# FAM98C – Protein FAM98C in Homo sapiens

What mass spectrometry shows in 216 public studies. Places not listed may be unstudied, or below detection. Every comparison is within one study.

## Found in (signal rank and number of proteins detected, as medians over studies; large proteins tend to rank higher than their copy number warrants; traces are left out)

- NCI-H660 cells: no. 880 of 9500 (1 study)
- epidermis: no. 840 of 2400 (2 studies, 500 to 1200)
- NCI-H929 cells: no. 2500 of 8500 (1 study)
- LS180 cells: no. 2900 of 11000 (1 study)
- skin: no. 2000 of 5200 (3 studies, 1700 to 2800)
- prostate cancer organoids: no. 2500 of 7100 (1 study)
- mesenchymal stem cells: no. 2500 of 6300 (1 study)
- cartilage chondrocytes: no. 1800 of 3100 (1 study)
- prostate tumor orthograft (Homo sapiens with Mus musculus): no. 1800 of 3100 (1 study)
- HL-60 cells: no. 2000 of 3800 (1 study)
- sperm: no. 2300 of 5000 (3 studies, 2100 to 2900)
- colon goblet cells: no. 2700 of 6800 (1 study)
- exocrine pancreas parenchyma: no. 2600 of 5900 (1 study)
- A549-hACE2 cells (Homo sapiens with Severe acute respiratory syndrome coronavirus 2): no. 2800 of 6700 (1 study)
- exocrine pancreas: no. 2600 of 5800 (2 studies, 1100 to 4200)
- pancreas: no. 2700 of 6200 (3 studies, 2000 to 3000)
- A549-hACE2 cells: no. 2900 of 6700 (1 study)
- articular chondrocytes: no. 3000 of 7200 (1 study)
- hepatocytes: no. 2400 of 4500 (3 studies, 2300 to 3100)
- colorectal cancer organoids: no. 2900 of 6400 (1 study)
- JJN-3 cells: no. 3400 of 8400 (1 study)
- intestinal epithelial cell monolayers: no. 2800 of 5500 (1 study)
- KM12 cells: no. 3100 of 6700 (1 study)
- transplanted colon organoids: no. 3200 of 6700 (1 study)
- JHOC-5 cells: no. 3200 of 6900 (2 studies, 2900 to 3600)
- kidney tubulointerstitium: no. 3200 of 6800 (1 study)
- skin organoid epidermis: no. 3300 of 7100 (1 study)
- EA.hy926 cells: no. 3600 of 7900 (2 studies, 2700 to 4400)
- pancreatic neuroendocrine neoplasm: no. 3300 of 7000 (1 study)
- A549 cells (Homo sapiens with Simian adenovirus Y25 with Severe acute respiratory syndrome coronavirus 2): no. 3200 of 6400 (1 study)
- GP2d cells: no. 3400 of 6700 (1 study)
- A549 cells (Homo sapiens with Influenza A virus): no. 3800 of 8600 (3 studies, 3500 to 5400)
- A549 cells: no. 3600 of 7500 (14 studies, middle half 3200 to 4000)
- MFM223 and MDA-MB-231 cells: no. 3500 of 6900 (1 study)
- enteroids: no. 3400 of 6300 (1 study)
- breast tumor: no. 2900 of 4600 (1 study)
- 2-cell embryo: no. 3400 of 6100 (1 study)
- SNU-C5 cells (Homo sapiens with Escherichia coli): no. 4300 of 9100 (1 study)
- intestinal organoid monolayers (Homo sapiens with microbial community): no. 3600 of 6300 (1 study)
- H441 cells: no. 4000 of 7700 (2 studies, 3600 to 4300)
- liver: no. 3300 of 5300 (5 studies, 2400 to 4100)
- Calu-3 cells (Homo sapiens with Severe acute respiratory syndrome coronavirus 2): no. 3900 of 7500 (2 studies, 3300 to 4500)
- A549 cells (Homo sapiens with Severe acute respiratory syndrome coronavirus 2): no. 3500 of 6000 (2 studies, 3100 to 3900)
- thoracic aorta: no. 3800 of 6800 (1 study)
- SNU-C5 cells: no. 4100 of 8000 (1 study)
- LNCaP cells: no. 3700 of 6600 (3 studies, 2100 to 3900)
- BT-474 cells: no. 3500 of 5800 (4 studies, 2500 to 4400)
- MCF-7 cells: no. 4000 of 7100 (12 studies, middle half 2700 to 4200)
- right atrium: no. 3400 of 5200 (1 study)
- IGROV1 cells: no. 3400 of 5200 (1 study)
- H460 cells: no. 3900 of 6500 (1 study)
- left ventricle: no. 3900 of 6700 (2 studies, 3600 to 4300)
- KM12C cells: no. 3900 of 6800 (1 study)
- OVSAHO cells: no. 3400 of 5000 (1 study)
- Calu-3 cells: no. 4100 of 7400 (2 studies, 3400 to 4800)
- endothelial colony forming cells: no. 4400 of 8300 (1 study)
- colorectal adenoma: no. 3500 of 5200 (2 studies, 3400 to 3600)
- AsPC-1 cells: no. 4000 of 6700 (1 study)
- Jurkat cells: no. 4200 of 7500 (9 studies, middle half 3500 to 4700)
- colorectal tumor: no. 4900 of 10000 (1 study)
- breast: no. 4200 of 7300 (1 study)
- MV4-11 cells: no. 4500 of 8400 (2 studies, 4200 to 4900)
- 1321N1 cells: no. 5200 of 11000 (1 study)
- HUVEC-CS cells: no. 3800 of 5900 (1 study)
- A549-ACE2 cells (Homo sapiens with Severe acute respiratory syndrome-related coronavirus): no. 3800 of 5700 (1 study)
- interventricular septum: no. 3700 of 5400 (1 study)
- Caco-2 cells: no. 4200 of 6800 (3 studies, 3400 to 5000)
- NCI-H1568 cells: no. 4300 of 7200 (1 study)
- synovial fibroblasts: no. 3900 of 6000 (1 study)
- patient-derived tumoroids: no. 4100 of 6600 (1 study)
- A549-ACE2 cells (Homo sapiens with Severe acute respiratory syndrome coronavirus 2): no. 3900 of 6000 (2 studies, 3900 to 4000)
- A549 cells (Homo sapiens with Influenza B virus): no. 3700 of 5300 (1 study)
- bone marrow mesenchymal stromal cells: no. 3900 of 5800 (1 study)
- A549-ACE2 cells: no. 4100 of 6300 (1 study)
- HEK293 cells: no. 4600 of 7900 (6 studies, 1500 to 5400)
- COR-L24 cells: no. 4800 of 8500 (1 study)
- myocardium: no. 4000 of 6000 (1 study)
- iPSC-derived microglia: no. 4200 of 6500 (1 study)
- pancreatic islets: no. 4000 of 5800 (2 studies, 3100 to 4800)
- OCI-AML5 cells: no. 4000 of 5900 (1 study)
- MDA-MB-231 cells: no. 4800 of 8500 (6 studies, 4300 to 6000)
- colon organoids: no. 4500 of 7500 (1 study)
- HaCaT cells: no. 5000 of 9000 (2 studies, 4700 to 5300)
- SW1463 cells: no. 4900 of 8600 (1 study)
- HEK293 Flp-In cells: no. 4900 of 8400 (1 study)
- retinal pigment epithelium: no. 4500 of 7100 (1 study)
- D283 Med cells: no. 5200 of 9600 (1 study)
- U-87 MG cells: no. 4600 of 7400 (1 study)
- midbrain organoids: no. 4300 of 6300 (1 study)
- MDA-MB-468 cells: no. 5600 of 11000 (1 study)
- MD55A3 cells: no. 4700 of 7700 (1 study)
- LS174T cells: no. 4200 of 6000 (1 study)
- NCI-H2030 cells: no. 4300 of 6200 (1 study)
- PANC-1 cells: no. 5100 of 8600 (1 study)
- lung: no. 5400 of 9800 (2 studies, 5200 to 5600)
- trophectoderm-like cells: no. 5200 of 8600 (1 study)
- pancreatic cancer cells: no. 4700 of 7000 (2 studies, 4000 to 5300)
- PC-3 cells: no. 5000 of 7900 (2 studies, 4700 to 5300)
- HCT116 cells: no. 5800 of 11000 (1 study)
- pancreatic tumor: no. 5100 of 8200 (2 studies, 5000 to 5100)
- mammary xenograft tumor (Homo sapiens with Mus musculus): no. 5000 of 8100 (1 study)
- MCF10A cells: no. 5100 of 8400 (2 studies, 4900 to 5400)
- HEK293T cells: no. 5000 of 8000 (10 studies, middle half 4900 to 5600)
- KM12SM cells: no. 4600 of 6700 (1 study)
- TT cells: no. 5100 of 8100 (1 study)
- MM.1S cells: no. 5200 of 8300 (1 study)
- HepG2 cells: no. 5200 of 8200 (5 studies, 2600 to 5700)
- liver metastasis: no. 4800 of 7000 (1 study)
- U2OS cells: no. 4900 of 7400 (5 studies, 3100 to 5600)
- lymphoma cell lines: no. 5500 of 9100 (1 study)
- prostate cancer cells: no. 5700 of 9600 (1 study)
- cultured cancer cells: no. 5300 of 8300 (1 study)
- LM2 cells: no. 5000 of 7400 (1 study)
- Caco-2 cells (Homo sapiens with Severe acute respiratory syndrome coronavirus 2): no. 5100 of 7400 (1 study)
- A-498 cells: no. 5100 of 7400 (1 study)
- SW480 cells: no. 5700 of 8800 (2 studies, 5600 to 5700)
- LP-1 cells: no. 5500 of 8100 (1 study)
- T-REx-293 cells: no. 5800 of 8900 (1 study)
- DLD-1 cells: no. 5800 of 8900 (3 studies, 2900 to 5900)
- lentoid bodies: no. 5800 of 8700 (1 study)
- kidney endothelial cells: no. 5700 of 8500 (1 study)
- SU.86.86 cells: no. 5500 of 7900 (1 study)
- lung endothelial cells: no. 5800 of 8500 (1 study)
- ARPE-19 cells: no. 5800 of 8300 (1 study)
- SK-MEL-28 cells: no. 6600 of 11000 (1 study)
- aortic endothelial cells: no. 6000 of 8600 (1 study)

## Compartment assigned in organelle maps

- nucleus: U2OS cells
- cytosol: NCI-H727 cells
- nucleus/chromatin: U2OS cells
- ribosome and other large protein complexes: A549 cells

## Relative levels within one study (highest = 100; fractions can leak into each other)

- MCF7 cells 100, HCC70 cells 92, LCC2 cells 80, HCC1937 cells 53, down to HCC1187 cells 31
- HCC1419 cells 100, MCF7 cells 85, MDA-MB-157 cells 68, HCC1143 cells 60, down to SUM149PT cells 38
- MDA-MB-453 cells 100, SUM185PE cells 72, HCC1937 cells 58, MDA-MB-231 cells 51, down to HCC2157 cells 35
- DND-41 cells 100, Jurkat cells 90, A3 cells 88, TALL-104 cells 83, down to TMD5 cells 26

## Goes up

- 22Rv1 prostate cancer cells vs benign RWPE-1 cells, both in MEM, in human 22Rv1 prostate cancer cells vs human RWPE-1 benign prostate epithelial cells: 2x (n=3)
- thalidomide-degrader-resistant vs parental, in human A1847 ovarian cancer cells: quantified only in Thal-resistant (n=4)
- SARS-CoV-2 infection (24 h) vs mock, in human Calu-3 cells: 1.3x (n=3)
- Torin vs DMSO, in cultured human cells (FamC set): 1.3x (n=4)
- embryoid body differentiation vs undifferentiated stem cells, in embryoid bodies differentiated from human HS980 embryonic stem cells vs human HS980 embryonic stem cells: 1.4x (n=3)
- E326K GCase overexpression vs empty vector, in human Flp-In T-REx HEK293 cells inducibly expressing V5-FLAG-tagged GCase or empty vector: 1.3x (n=2)
- venetoclax-azacitidine resistant subline vs parental, in human HL-60 acute myeloid leukemia cells: 1.7x (n=4)
- replicative senescent vs proliferative, both ATP-supplemented, in NP-40-insoluble fraction of human IMR90 lung fibroblasts: 1.6x (n=4)
- Inflachromene (5 days) vs untreated, in proliferative early-passage human IMR90 lung fibroblasts: 2.4x (n=3)
- serum starvation (0.01% FBS, 1 day) vs complete medium, in proliferative early-passage human IMR90 lung fibroblasts: 1.6x (n=3)
- day 4 vs day 0 of neuronal differentiation, in H9 human embryonic stem cells differentiating into induced neurons by NGN2 induction: 1.8x (n=2)
- day 6 vs day 0 of neuronal differentiation, in H9 human embryonic stem cells differentiating into induced neurons by NGN2 induction: 1.6x (n=2)
- day 8 vs day 0 of neuronal differentiation, in H9 human embryonic stem cells differentiating into induced neurons by NGN2 induction: 1.9x (n=2)
- day 10 vs day 0 of neuronal differentiation, in H9 human embryonic stem cells differentiating into induced neurons by NGN2 induction: 1.9x (n=2)
- day 12 vs day 0 of neuronal differentiation, in H9 human embryonic stem cells differentiating into induced neurons by NGN2 induction: 1.9x (n=2)
- day 60 vs day 5 of maturation, wild type, in human iPSC-derived cardiomyocytes: 9.9x (n=3)
- day 60 vs day 5 of maturation, cTnC D65A mutant, in human iPSC-derived cardiomyocytes: 11x (n=3)
- iPSC-derived endothelial cells (day 21) vs undifferentiated iPSCs, in human iPSC-derived endothelial cells vs human induced pluripotent stem cells: quantified only in iEC (n=3)
- day 17 of differentiation vs day 0, in human induced pluripotent stem cells differentiated into keratinocytes in culture: 3.9x (n=5)
- day 7 of differentiation vs day 0 iPSCs, in human Ff-I01 iPSCs differentiated into hepatocyte-like cells in 2D culture: 2.1x (n=3)
- LNCaP prostate cancer cells vs benign RWPE-1 cells, both in MEM, in human LNCaP prostate cancer cells vs human RWPE-1 benign prostate epithelial cells: 2.3x (n=3)
- STARD7 shRNA knockdown vs control shRNA, in human MCF7 breast cancer cells: 2.7x (n=3)
- long-term estrogen-deprived (LTED) vs parental, both serum-starved and unstimulated, in human MCF7 breast cancer cells: 1.7x (n=3)
- long-term estrogen-deprived (LTED) cells in their own estrogen-free medium vs parental cells in normal medium, in human MCF7 breast cancer cells: 1.6x (n=3)
- long-term estrogen deprivation vs parental regular medium, in human MCF7 breast cancer cells: 1.8x (n=3)
- PC3 prostate cancer cells vs benign RWPE-1 cells, both in MEM, in human PC3 prostate cancer cells vs human RWPE-1 benign prostate epithelial cells: 1.6x (n=3)
- CTCF degradation by IAA (24 h) vs untreated, in human SEM B-cell acute lymphoblastic leukemia cells carrying an auxin-inducible degron on CTCF: 1.5x (n=3)
- CTCF degradation by IAA (48 h) vs untreated, in human SEM B-cell acute lymphoblastic leukemia cells carrying an auxin-inducible degron on CTCF: 1.7x (n=3)
- differentiation for 10 days vs undifferentiated, wild type, in human SH-SY5Y neuroblastoma cells: 2.6x (n=3)
- DON vs untreated, in human U1 promonocytic cells latently infected with HIV-1: 1.4x (n=3)

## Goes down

- TGS1 knockdown vs control shRNA, in human acute myeloid leukaemia cells: 1.8x (n=3)
- EBV infection (2 days) vs uninfected, in primary B cells isolated from human peripheral blood and cultured: 1.7x (n=3)
- EBV infection (4 days) vs uninfected, in primary B cells isolated from human peripheral blood and cultured: 2.7x (n=3)
- EBV infection (7 days) vs uninfected, in primary B cells isolated from human peripheral blood and cultured: 2.8x (n=3)
- EBV infection (14 days) vs uninfected, in primary B cells isolated from human peripheral blood and cultured: 2.8x (n=3)
- EBV infection (28 days) vs uninfected, in primary B cells isolated from human peripheral blood and cultured: 2.6x (n=3)
- colon tumour vs non-tumour mucosa, in extracellular vesicles isolated from the interstitium of human colon tissue: 2.3x (n=10)
- colorectal cancer vs adenoma, in colorectal carcinoma tissue vs colorectal adenoma tissue: 1.9x (n=30)
- invasive carcinoma vs FOXJ1-negative epithelium, in laser-microdissected epithelial cells from human fallopian tube lesions and high-grade serous carcinoma: 1.6x (n=6)
- BRG1 knockout after 8 months vs early time point, in human HCT116 colorectal cancer cells: 1.4x (n=2)
- CB039 (24 h) vs DMSO, in human HCT-116 colon cancer cells: 1.8x (n=4)
- KRAS G13D vs wild-type KRAS expression, in human HEK293 Flp-In T-REx cells with tetracycline-induced KRAS-APEX2 fusion: 1.6x (n=3)
- iPSC 201B7 vs parental dermal fibroblasts, in human induced pluripotent stem cells 201B7 vs human dermal fibroblasts HDF1388 in culture: quantified only in Fibroblasts (n=3)
- lesional vs non-lesional skin of psoriasis patients, in laser-microdissected inner epidermis (excluding stratum corneum) of human skin biopsies: 1.7x (n=8)
- lesional psoriasis skin vs healthy control skin, in laser-microdissected inner epidermis (excluding stratum corneum) of human skin biopsies: 1.9x (n=8)
- chronic BRAF-inhibitor resistant vs parental, both DMSO-treated, in human K029A melanoma cells: 1.5x (n=3)
- FGF4 (24 h) vs control, in human MCF-7 breast cancer cells: 1.7x (n=3)
- radioresistant vs parental (radiosensitive), in human MDA-MB-231 triple-negative breast cancer cells: 3x (n=3)
- JPH203 vs untreated, in human MIA PaCa-2 pancreatic cancer cells: 1.4x (n=3)
- EZH2 inhibitor vs DMSO, in human OCI-Ly8 diffuse large B cell lymphoma cells: 2.1x (n=4)
- DOT1L inhibitor plus EZH2 inhibitor vs DMSO, in human OCI-Ly8 diffuse large B cell lymphoma cells: 2.2x (n=4)
- acinar cell carcinoma vs normal, in formalin-fixed paraffin-embedded pancreas tissue from people: 2x (n=9)
- pancreatoblastoma vs normal, in formalin-fixed paraffin-embedded pancreas tissue from people: 1.8x (n=9)
- Pladienolide B (1.5 nM, 48 h) vs untreated, in human SW620 colorectal adenocarcinoma cells: 1.5x (n=3)
- TBXT-inhibiting DARPin D4 vs control DARPin E3_5, both with non-targeting sgRNA, in human UM-Chor1 chordoma cells expressing Cas9: 2.7x (n=3)
- TBXT-inhibiting DARPin D4 vs control DARPin E3_5, both with IGFBP3 knockout, in human UM-Chor1 chordoma cells expressing Cas9: 2.7x (n=3)

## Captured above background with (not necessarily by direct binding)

- AMP-Rlig1 pull-down vs bead control, unstressed cells, in pull-downs with recombinant AMP-Rlig1 from lysates of human HEK293 Rlig1-knockout cells vs pull-downs with beads alone from lysates of human HEK293 Rlig1-knockout cells: quantified only in AMP-Rlig1 (n=3)

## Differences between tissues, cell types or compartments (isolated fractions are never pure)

- nucleus vs cytosol, resting cells, in Homo sapiens CD4+ T cells: 1.6x lower (n=3)
- membrane/organelle fraction vs cytosol, resting cells, in Homo sapiens CD4+ T cells: 1.8x lower (n=3)
- FOXJ1-positive vs FOXJ1-negative epithelium, in laser-microdissected epithelial cells from human fallopian tube lesions and high-grade serous carcinoma: 1.7x higher (n=25)
- hepatic stellate cells vs hepatocytes, in Homo sapiens: 9.7x lower (n=3)
- liver sinusoidal endothelial cells vs hepatocytes, in Homo sapiens: 26x lower (n=3)
- ductal organoids vs exocrine tissue, in Homo sapiens: 10x lower (n=2)